**PUS7 Pseudouridine synthase 7, Gallus gallus**

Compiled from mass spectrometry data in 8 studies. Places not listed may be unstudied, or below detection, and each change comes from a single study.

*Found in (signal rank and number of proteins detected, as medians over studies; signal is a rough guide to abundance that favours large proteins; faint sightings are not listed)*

DT40 cells | rank 790 of 5100 (2 studies, 780 to 810)
bursa of Fabricius (Gallus gallus with Reticuloendotheliosis virus) | rank 1800 of 5600 (1 study)
chondrogenic micromass culture | rank 2000 of 5900 (1 study)
midbrain | rank 3100 of 5800 (1 study)
liver | rank 3000 of 5300 (1 study)
brain | rank 3700 of 6300 (1 study)

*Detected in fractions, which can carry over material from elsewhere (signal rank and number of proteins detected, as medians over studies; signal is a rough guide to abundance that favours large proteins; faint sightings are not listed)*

DT40 cells, chromatin | rank 470 of 4200 (1 study)

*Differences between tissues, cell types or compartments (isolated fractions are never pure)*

migrasomes (collagen) vs cell body, in Gallus gallus embryo cells: 1.4x lower (n=3)
migrasomes (trypsin) vs cell body, in Gallus gallus embryo cells: 1.6x lower (n=2)